## Cell-derived extracellular matrix from non-irradiated human T24 bladder cancer cells [1-440 of 880]

T24 is a human muscle-invasive bladder cancer cell line. Cells were grown for a week and then stripped from the dish with ammonium hydroxide and Triton X-100, leaving the matrix they had deposited. That matrix was scraped into SDS buffer and analysed by mass spectrometry. These are mock-irradiated controls for a fractionated X-ray schedule.

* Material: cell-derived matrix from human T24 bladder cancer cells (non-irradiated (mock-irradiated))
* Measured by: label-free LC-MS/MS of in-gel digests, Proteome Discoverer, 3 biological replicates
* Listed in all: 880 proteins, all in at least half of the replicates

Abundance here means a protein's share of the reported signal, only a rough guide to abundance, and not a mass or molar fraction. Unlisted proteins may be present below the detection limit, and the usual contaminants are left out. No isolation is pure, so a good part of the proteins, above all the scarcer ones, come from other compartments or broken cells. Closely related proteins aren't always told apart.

symbol,accession,amount (%),detected in
ACTB,P60709,7.6,3/3
MYH9,P35579,7,3/3
CCN1,O00622,5.8,3/3
GDF15,Q99988,5.7,3/3
TFPI2,P48307,5.1,3/3
RPS3A,P61247,4.2,3/3
PLEC,Q15149,3.1,3/3
RPS18,P62269,3.1,3/3
RPS11,P62280,2.4,3/3
RPS13,P62277,2.1,3/3
RPS3,P23396,2.1,3/3
RPS4X,P62701,1.9,3/3
HTRA1,Q92743,1.5,3/3
H2BC18,Q5QNW6,1.3,3/3
VCAN,P13611,1.3,3/3
FN1,P02751,1.2,3/3
EEF1A1,P68104,1.1,3/3
TIMP3,P35625,1.1,3/3
MDK,P21741,1.1,3/3
RPS7,P62081,1,3/3
ATP5F1B,P06576,1,3/3
KRT18,P05783,1,3/3
MVP,Q14764,0.94,3/3
VIM,P08670,0.94,3/3
SLC25A5,P05141,0.91,3/3
RPS19,P39019,0.81,3/3
BMP3,P12645,0.74,3/3
KRT8,P05787,0.69,3/3
ACLY,P53396,0.63,3/3
RPS15A,P62244,0.63,3/3
RPS16,P62249,0.62,3/3
LTBP4,Q8N2S1,0.62,3/3
FLOT1,O75955,0.6,3/3
RPS25,P62851,0.6,3/3
RPS14,P62263,0.59,3/3
THSD4,Q6ZMP0,0.59,3/3
FLOT2,Q14254,0.52,3/3
KRT7,P08729,0.42,3/3
H4C1,P62805,0.4,3/3
RPL23,P62829,0.39,3/3
MYO1C,O00159,0.39,3/3
PKM,P14618,0.39,3/3
RPL31,P62899,0.38,3/3
HNRNPC,P07910,0.37,3/3
MYH10,P35580,0.37,3/3
RPL11,P62913,0.37,3/3
THBS1,P07996,0.37,3/3
AHNAK,Q09666,0.36,3/3
GAPDH,P04406,0.35,3/3
CD55,P08174,0.33,3/3
PDGFB,P01127,0.33,3/3
IGFBP5,P24593,0.32,3/3
RPL38,P63173,0.31,3/3
H3-3A,P84243,0.28,3/3
H2AC20,Q16777,0.28,3/3
RPS27A,P62979,0.27,3/3
CD109,Q6YHK3,0.27,3/3
LAMA5,O15230,0.27,3/3
RAN,P62826,0.25,3/3
RPS23,P62266,0.25,3/3
EDIL3,O43854,0.25,3/3
CXCL6,P80162,0.24,3/3
PRSS23,O95084,0.23,3/3
GNAI2,P04899,0.23,3/3
ADAMTS1,Q9UHI8,0.23,3/3
RPS5,P46782,0.23,3/3
FARP1,Q9Y4F1,0.21,3/3
STOM,P27105,0.21,3/3
CCL20,P78556,0.2,3/3
TUBB4B,P68371,0.19,3/3
RPS29,P62273,0.19,3/3
COL8A1,P27658,0.18,3/3
RPL22,P35268,0.18,3/3
MYL6,P60660,0.18,3/3
RPS26,P62854,0.17,3/3
ITGAV,P06756,0.17,3/3
NT5E,P21589,0.17,3/3
ILK,Q13418,0.16,3/3
GSN,P06396,0.15,3/3
FLNA,P21333,0.15,3/3
RAC1,P63000,0.15,3/3
RPS2,P15880,0.15,3/3
MYL12B,O14950,0.15,3/3
POSTN,Q15063,0.14,3/3
IQGAP1,P46940,0.14,3/3
JUP,P14923,0.14,3/3
TRIOBP,Q9H2D6,0.14,3/3
ISOC1,Q96CN7,0.13,3/3
RPL9,P32969,0.13,3/3
PGK1,P00558,0.13,3/3
RPL10,P27635,0.13,3/3
SFPQ,P23246,0.13,3/3
GNB2,P62879,0.12,3/3
HADHA,P40939,0.12,3/3
DSP,P15924,0.12,3/3
KTN1,Q86UP2,0.12,3/3
MYO1B,O43795,0.12,3/3
PARP4,Q9UKK3,0.12,3/3
LTBP1,Q14766,0.12,3/3
PTX3,P26022,0.12,3/3
C4A,P0C0L4,0.12,3/3
RPS17,P08708,0.11,3/3
ANXA2,P07355,0.11,3/3
FAU,P62861,0.11,3/3
TUBA1C,Q9BQE3,0.11,3/3
ATAD3A,Q9NVI7,0.11,3/3
CAVIN1,Q6NZI2,0.11,3/3
RPS10,P46783,0.11,3/3
ATP1A1,P05023,0.11,3/3
H1-4,P10412,0.11,3/3
RPS27,P42677,0.11,3/3
RPL27,P61353,0.11,3/3
RPL23A,P62750,0.1,3/3
ARPC1B,O15143,0.1,3/3
TUBB,P07437,0.1,3/3
PLAT,P00750,0.1,3/3
CCN2,P29279,0.1,3/3
HSPA8,P11142,0.1,3/3
LMNA,P02545,0.1,3/3
RAP1B,P61224,0.098,3/3
CD59,P13987,0.098,3/3
AGRN,O00468,0.096,3/3
ATP5F1A,P25705,0.095,3/3
MME,P08473,0.088,3/3
HSPG2,P98160,0.088,3/3
AHCY,P23526,0.088,3/3
RPL17,P18621,0.087,3/3
ADAMTS15,Q8TE58,0.082,3/3
COPA,P53621,0.08,3/3
SEMA3C,Q99985,0.079,3/3
PPL,O60437,0.079,3/3
LTBP2,Q14767,0.078,3/3
RAB8A,P61006,0.077,3/3
HSPA5,P11021,0.077,3/3
RPL30,P62888,0.075,3/3
RPS15,P62841,0.075,3/3
CDCP1,Q9H5V8,0.075,3/3
GLG1,Q92896,0.074,3/3
ADAMTS5,Q9UNA0,0.073,3/3
SVIL,O95425,0.071,3/3
RAI14,Q9P0K7,0.071,3/3
TGM2,P21980,0.071,3/3
FGFBP1,Q14512,0.071,3/3
AP3B2,Q13367,0.07,3/3
HNRNPM,P52272,0.07,3/3
HSP90AA1,P07900,0.069,3/3
KRT19,P08727,0.068,3/3
YBX1,P67809,0.067,3/3
CD44,P16070,0.067,3/3
CLU,P10909,0.065,3/3
RPL8,P62917,0.065,3/3
DKK1,O94907,0.065,3/3
RPL7A,P62424,0.065,3/3
RPL26,P61254,0.064,3/3
MSN,P26038,0.063,3/3
RPL5,P46777,0.062,3/3
LAMC1,P11047,0.062,3/3
GNB1,P62873,0.061,3/3
FBN1,P35555,0.061,3/3
TGFBI,Q15582,0.06,3/3
MPRIP,Q6WCQ1,0.06,3/3
YES1,P07947,0.06,3/3
CAV1,Q03135,0.06,3/3
SLC25A3,Q00325,0.059,3/3
TLN1,Q9Y490,0.057,3/3
APOE,P02649,0.057,3/3
PLAU,P00749,0.056,3/3
NACA,Q13765,0.056,3/3
NOL7,Q9UMY1,0.056,3/3
RPS20,P60866,0.056,3/3
COL18A1,P39060,0.055,3/3
IMMT,Q16891,0.054,3/3
RHOA,P61586,0.054,3/3
IGFBP3,P17936,0.053,3/3
DRG1,Q9Y295,0.052,3/3
RPL18,Q07020,0.051,3/3
VDAC1,P21796,0.05,3/3
IGF2,P01344,0.05,3/3
MYADM,Q96S97,0.05,3/3
EEF2,P13639,0.049,3/3
SNRPD3,P62318,0.049,3/3
CFL1,P23528,0.048,3/3
RPL13A,P40429,0.047,3/3
HADHB,P55084,0.047,3/3
MFGE8,Q08431,0.047,3/3
LIMA1,Q9UHB6,0.047,3/3
CKAP4,Q07065,0.046,3/3
RPL7,P18124,0.046,3/3
C1QTNF3,Q9BXJ4,0.046,3/3
RPS9,P46781,0.046,3/3
SERPINE1,P05121,0.045,3/3
RPL12,P30050,0.044,3/3
SEMA3D,O95025,0.044,3/3
RPL24,P83731,0.044,3/3
SEMA3E,O15041,0.043,3/3
EHD3,Q9NZN3,0.043,3/3
DDX17,Q92841,0.043,3/3
CLTC,Q00610,0.043,3/3
ARPC4,P59998,0.043,3/3
DIPK2A,Q8NDZ4,0.042,3/3
EZR,P15311,0.042,3/3
GNG12,Q9UBI6,0.042,3/3
TNC,P24821,0.042,3/3
EPRS1,P07814,0.041,3/3
RPL14,P50914,0.04,3/3
COL4A2,P08572,0.039,3/3
DPYSL2,Q16555,0.039,3/3
RPL4,P36578,0.039,3/3
NPNT,Q6UXI9,0.039,3/3
SEMA3A,Q14563,0.039,3/3
MELTF,P08582,0.039,3/3
SULF1,Q8IWU6,0.038,3/3
RPL10A,P62906,0.038,3/3
IGFBP4,P22692,0.038,3/3
TFPI,P10646,0.038,3/3
HNRNPU,Q00839,0.037,3/3
C19orf53,Q9UNZ5,0.037,3/3
DYNC1H1,Q14204,0.037,3/3
NQO1,P15559,0.036,3/3
BST2,Q10589,0.035,3/3
EEF1G,P26641,0.035,3/3
NOG,Q13253,0.035,3/3
RPL3,P39023,0.034,3/3
RPL6,Q02878,0.034,3/3
CDC42,P60953,0.034,3/3
H1-5,P16401,0.034,3/3
RPL36AL,Q969Q0,0.034,3/3
WNT5A,P41221,0.033,3/3
MEGF6,O75095,0.033,3/3
HSP90AB1,P08238,0.032,3/3
CCT7,Q99832,0.032,3/3
ACTR2,P61160,0.032,3/3
COL4A1,P02462,0.032,3/3
RPL28,P46779,0.032,3/3
TCP1,P17987,0.032,3/3
EGFL7,Q9UHF1,0.032,3/3
TMEM33,P57088,0.032,3/3
GLIPR2,Q9H4G4,0.032,3/3
ANXA1,P04083,0.031,3/3
HSPD1,P10809,0.031,3/3
EMILIN2,Q9BXX0,0.031,3/3
RRAS2,P62070,0.031,3/3
RPL34,P49207,0.031,3/3
FLNB,O75369,0.03,3/3
GNAI3,P08754,0.03,3/3
HSD17B4,P51659,0.03,3/3
ITGB5,P18084,0.03,3/3
CCT8,P50990,0.029,3/3
ISG15,P05161,0.029,3/3
NPM1,P06748,0.029,3/3
RPL13,P26373,0.029,3/3
CCT2,P78371,0.029,3/3
RPL15,P61313,0.029,3/3
CCT3,P49368,0.029,3/3
MX2,P20592,0.028,3/3
LAMB3,Q13751,0.028,3/3
PRSS12,P56730,0.028,3/3
RACK1,P63244,0.028,3/3
ACTR3,P61158,0.028,3/3
PRKDC,P78527,0.028,3/3
CNP,P09543,0.027,3/3
RPL37A,P61513,0.027,3/3
SEPTIN9,Q9UHD8,0.027,3/3
BMP1,P13497,0.026,3/3
RAB10,P61026,0.026,3/3
PHB2,Q99623,0.026,3/3
MOGS,Q13724,0.026,3/3
RPL29,P47914,0.026,3/3
IARS1,P41252,0.026,3/3
RRBP1,Q9P2E9,0.026,3/3
S100A8,P05109,0.026,3/3
CAVIN3,Q969G5,0.025,3/3
DARS1,P14868,0.025,3/3
PDGFA,P04085,0.025,3/3
VDAC2,P45880,0.025,3/3
BASP1,P80723,0.025,3/3
GNAS,Q5JWF2,0.025,3/3
NCL,P19338,0.025,3/3
LMNB1,P20700,0.025,3/3
DECR2,Q9NUI1,0.025,3/3
PRDX1,Q06830,0.025,3/3
CLEC3B,P05452,0.025,3/3
LAMB2,P55268,0.024,3/3
COL12A1,Q99715,0.024,3/3
PRNP,P04156,0.024,3/3
PHB1,P35232,0.024,3/3
QSOX1,O00391,0.024,3/3
PDCD6IP,Q8WUM4,0.024,3/3
PDGFRL,Q15198,0.023,3/3
TNFAIP6,P98066,0.023,3/3
RPL19,P84098,0.023,3/3
LAMB1,P07942,0.023,3/3
NPW,Q8N729,0.023,3/3
UACA,Q9BZF9,0.022,3/3
RPL18A,Q02543,0.022,3/3
RPL35,P42766,0.022,3/3
PDGFC,Q9NRA1,0.022,3/3
PES1,O00541,0.022,3/3
CHMP4B,Q9H444,0.022,3/3
ARF4,P18085,0.022,3/3
LAMC2,Q13753,0.021,3/3
DHX9,Q08211,0.021,3/3
SPTBN1,Q01082,0.021,3/3
CCDC80,Q76M96,0.021,3/3
RALY,Q9UKM9,0.021,3/3
EEF1E1,O43324,0.021,3/3
ERLIN2,O94905,0.021,3/3
ARPC1A,Q92747,0.02,3/3
WNT5B,Q9H1J7,0.02,3/3
C3,P01024,0.02,3/3
RNF213,Q63HN8,0.02,3/3
EIF2S3,P41091,0.02,3/3
CAPZA1,P52907,0.02,3/3
MYOF,Q9NZM1,0.02,3/3
VASP,P50552,0.02,3/3
SSBP1,Q04837,0.02,3/3
LDHA,P00338,0.019,3/3
S100A6,P06703,0.019,3/3
CPNE3,O75131,0.019,3/3
EIF2S2,P20042,0.019,3/3
DSG2,Q14126,0.018,3/3
HSPB1,P04792,0.018,3/3
ARPC2,O15144,0.018,3/3
RPN1,P04843,0.018,3/3
SRP14,P37108,0.018,3/3
CDH13,P55290,0.018,3/3
RPSA,P08865,0.018,3/3
CAP1,Q01518,0.018,3/3
ENO1,P06733,0.018,3/3
HSPA1B,P0DMV9,0.018,3/3
F13A1,P00488,0.018,3/3
LIMS1,P48059,0.018,3/3
SNRNP200,O75643,0.017,2/3
EIF4A1,P60842,0.017,3/3
RPL35A,P18077,0.017,3/3
RPLP0,P05388,0.017,3/3
ATP5F1EP2,Q5VTU8,0.017,3/3
CAPZB,P47756,0.017,3/3
SLC25A6,P12236,0.017,3/3
FERMT3,Q86UX7,0.017,3/3
MRPL22,Q9NWU5,0.017,3/3
PPIA,P62937,0.017,3/3
HMGA1,P17096,0.017,3/3
PKP1,Q13835,0.017,3/3
ADM,P35318,0.016,3/3
WNT7B,P56706,0.016,3/3
ARPC3,O15145,0.016,3/3
CCT4,P50991,0.016,3/3
ATP5PO,P48047,0.016,3/3
PFKP,Q01813,0.016,3/3
SDC4,P31431,0.016,3/3
HLA-B,P01889,0.016,3/3
STT3A,P46977,0.016,3/3
RPL32,P62910,0.016,3/3
RPL27A,P46776,0.016,3/3
CD47,Q08722,0.016,3/3
COL4A6,Q14031,0.016,3/3
FGF5,P12034,0.016,3/3
SNRPD2,P62316,0.015,3/3
SFN,P31947,0.015,3/3
ITPR3,Q14573,0.015,3/3
SAMM50,Q9Y512,0.015,3/3
TPM3,P06753,0.014,3/3
MYO6,Q9UM54,0.014,3/3
MRPS12,O15235,0.014,3/3
SERPINE2,P07093,0.014,3/3
ADAMTSL4,Q6UY14,0.014,3/3
GANAB,Q14697,0.014,3/3
SULF2,Q8IWU5,0.014,3/3
EIF2S1,P05198,0.014,3/3
TPP2,P29144,0.014,3/3
RAB1B,Q9H0U4,0.014,3/3
SEPTIN2,Q15019,0.013,3/3
APRT,P07741,0.013,3/3
ACSL4,O60488,0.013,3/3
RPS8,P62241,0.013,3/3
MAGT1,Q9H0U3,0.013,3/3
CHCHD1,Q96BP2,0.013,3/3
AP2M1,Q96CW1,0.013,3/3
UBA1,P22314,0.013,3/3
UQCRC2,P22695,0.013,3/3
SPTAN1,Q13813,0.013,3/3
HSP90B1,P14625,0.013,3/3
MARCKSL1,P49006,0.013,3/3
STAU1,O95793,0.013,3/3
RPL36A,P83881,0.013,3/3
NOP56,O00567,0.013,3/3
CXCL1,P09341,0.012,3/3
IGFBP2,P18065,0.012,3/3
PCBP2,Q15366,0.012,3/3
NUMA1,Q14980,0.012,3/3
TFRC,P02786,0.012,3/3
GSTA5,Q7RTV2,0.012,3/3
GNAI1,P63096,0.012,3/3
ANGPTL4,Q9BY76,0.012,3/3
NID1,P14543,0.012,3/3
EXT1,Q16394,0.012,3/3
CCT5,P48643,0.012,3/3
EHD4,Q9H223,0.012,3/3
GTF2I,P78347,0.012,3/3
EHD1,Q9H4M9,0.012,3/3
CYBRD1,Q53TN4,0.012,3/3
FASN,P49327,0.011,3/3
SND1,Q7KZF4,0.011,3/3
PRDX2,P32119,0.011,3/3
NONO,Q15233,0.011,3/3
TMPO,P42167,0.011,3/3
MRPL33,O75394,0.011,3/3
PABPC1,P11940,0.011,3/3
SNRNP70,P08621,0.011,3/3
CHCHD3,Q9NX63,0.011,3/3
PFN1,P07737,0.011,3/3
SEPTIN7,Q16181,0.011,3/3
COPB2,P35606,0.01,3/3
CHST7,Q9NS84,0.01,3/3
DDOST,P39656,0.01,3/3
RPS6,P62753,0.01,3/3
FBLN1,P23142,0.01,3/3
FGF2,P09038,0.01,3/3
DOCK7,Q96N67,0.01,3/3
HHIP,Q96QV1,0.0099,3/3
RAB11A,P62491,0.0098,3/3
ALDOA,P04075,0.0097,3/3
RAB35,Q15286,0.0097,3/3
PYGL,P06737,0.0096,3/3
XRCC5,P13010,0.0096,3/3
DDX5,P17844,0.0095,3/3
EPHA2,P29317,0.0095,3/3
UGDH,O60701,0.0095,3/3
FMNL2,Q96PY5,0.0094,3/3
ITPR2,Q14571,0.0094,3/3
LOXL2,Q9Y4K0,0.0094,3/3
SLC16A3,O15427,0.0094,3/3
KPNB1,Q14974,0.0093,3/3
HSPA9,P38646,0.0092,3/3
H1-2,P16403,0.0091,3/3
TRPM4,Q8TD43,0.0091,3/3
ACO1,P21399,0.0091,3/3
RAB7A,P51149,0.0089,3/3
G6PD,P11413,0.0088,3/3

Secreted and matrix proteins rank high, including CCN1, GDF15, TFPI2, HTRA1, versican, fibronectin, TIMP3 and LTBP4. Decellularisation is incomplete, so actin, myosin-9, plectin, keratins 8 and 18, histones and many ribosomal proteins are also prominent.